lias-1, Lipoyl synthase, mitochondrial in Caenorhabditis elegans

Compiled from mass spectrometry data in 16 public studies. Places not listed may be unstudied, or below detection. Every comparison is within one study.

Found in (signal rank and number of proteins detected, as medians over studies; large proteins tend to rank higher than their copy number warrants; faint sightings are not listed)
- whole body [rank 2300 of 5100 (7 studies, 1200 to 3700)]
- whole animal [rank 2500 of 5000 (3 studies, 2400 to 3200)]
- L4 larva [rank 3100 of 6000 (1 study)]
- young adult [rank 3100 of 5200 (2 studies, 3000 to 3100)]
- whole organism [rank 3200 of 5200 (2 studies, 2800 to 3500)]

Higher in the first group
- vhl-1(ok161) mutant vs wild type, in young adult Caenorhabditis elegans worms: 2.1× (n=3)

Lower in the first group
- day 6 vs day 0, wild type, in insoluble protein aggregates from Caenorhabditis elegans: quantified only in wt D0 (n=3)
- ufd-3 mutant vs wild type, in whole Caenorhabditis elegans worms: 1.6× (n=3)
- added Sip1 vs no added chaperone, in insoluble fraction of lysate from non-synchronized hsp-17 deletion Caenorhabditis elegans heated at 37 °C: 3× (n=4)
- day 15 vs day 1 of adulthood, wild type, in whole adult C. elegans worms: quantified only in WT day 1 (n=4)